Title: Negative-mode lipid species in the heart of aged female wild-type mice

Lipids were extracted from the heart apex of aged female wild-type mice, 21 to 23 months old, after a short fast, and analysed by reversed-phase LC-MS in negative ion mode. Negative mode mainly captures phosphatidylethanolamines and their ether (plasmalogen) forms, ceramides, phosphatidylglycerols and other acidic phospholipids. These mice are the controls for animals lacking mitoregulin, a mitochondrial microprotein that binds cardiolipin.

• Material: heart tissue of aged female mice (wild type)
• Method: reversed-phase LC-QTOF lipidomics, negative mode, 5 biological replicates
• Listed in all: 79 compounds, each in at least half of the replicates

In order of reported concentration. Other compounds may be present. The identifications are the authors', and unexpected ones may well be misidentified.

1. PE 18:0_22:6
2. PE O-16:1_22:6
3. PE 16:0_22:6
4. PE O-18:1_22:6
5. PE 18:0_20:4
6. PE 18:1_22:6
7. PE O-18:2_22:6
8. PE O-18:3_22:6
9. PE 18:2_22:6
10. PE O-16:1_22:5
11. Cer 18:1;O2/22:0
12. PE O-18:1_20:4
13. PE O-16:1_20:4
14. PE 18:1_20:4
15. PG 16:0_18:1
16. PE 18:0_22:5
17. PE 18:0_18:2
18. Cer 42:2;O2
19. PE O-18:1_22:5
20. Cer 40:2;O2
21. PE 16:0_20:4
22. Cer 38:1;O2
23. PE 17:0_22:6
24. Cer 42:1;O2
25. Cer 41:1;O2
26. Cer 18:1;O2/18:0
27. Cer 41:2;O2
28. PS 18:0_22:6
29. PE O-18:1_18:2
30. PE 16:1_22:6
31. PE 18:0_18:1
32. PE 19:0_22:6
33. PE 38:5
34. Cer 38:2;O2
35. Cer 18:2;O2/24:1
36. PE 16:0_18:2
37. PE 18:2_20:4
38. PG 22:6_22:6
39. PE 18:1_18:2
40. PE 18:2_22:5
41. PE 18:2_18:2
42. PE O-16:1_18:2
43. Cer 39:1;O2
44. PG 16:0_18:2
45. PE 18:0_22:4
46. PE 20:3_22:6
47. PE O-16:1_22:4
48. PE 18:3_22:6
49. PE O-38:6
50. PE 16:0_18:1
51. PE 18:0_20:3
52. PE O-16:1/18:1
53. PE O-18:1/22:4
54. PE 20:0_22:6
55. PE 19:0_20:4
56. PE 20:1_22:6
57. PG 18:2_22:6
58. PG 20:4_22:6
59. PE 20:4_22:6
60. HexCer 18:1;O2/24:0
61. PE O-18:1/18:1
62. PE 20:2_22:6
63. PE O-18:2/18:2
64. FA 18:2
65. PE 16:0_18:0
66. LPE 18:0
67. PG 18:0_18:1
68. PE 18:0_20:2
69. PE 22:6_22:6
70. HexCer 18:1;O2/22:0
71. PG 18:1_18:2
72. Cer 38:0;O2
73. PG 18:0_22:6
74. PI 18:0_22:6
75. PG 18:1_22:6
76. PG 18:2_18:2
77. Cer 18:1;O2/25:0
78. PG 38:7
79. PG 18:2_20:4

Phosphatidylethanolamine with docosahexaenoic acid (22:6), especially PE 18:0_22:6, ranks first, and many of the next species are ether-linked PE (PE O-) carrying 22:6. This fits the abundance of ethanolamine plasmalogens and DHA in cardiac membranes. Phosphatidylglycerol, the precursor of cardiolipin, is detected at lower levels.